**CHLRE_01g047750v5, 60S ribosomal protein L18a, Chlamydomonas reinhardtii**

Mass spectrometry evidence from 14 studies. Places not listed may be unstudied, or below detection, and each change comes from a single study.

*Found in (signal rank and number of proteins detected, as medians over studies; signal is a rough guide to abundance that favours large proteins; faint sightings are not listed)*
- cultured cells; no. 140 of 2600 (12 studies, middle half 130 to 180)

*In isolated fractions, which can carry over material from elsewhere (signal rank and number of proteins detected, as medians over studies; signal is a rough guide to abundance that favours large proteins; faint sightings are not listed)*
- cultured cells, thylakoids; no. 140 of 2200 (1 study)
- cultured cells, membranes; no. 260 of 1800 (1 study)

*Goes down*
- Chlamydomonas reinhardtii CC-4349 cells grown photoautotrophically | very low CO2 (24 h) vs high CO2, in wild type | 1.9× (n=6)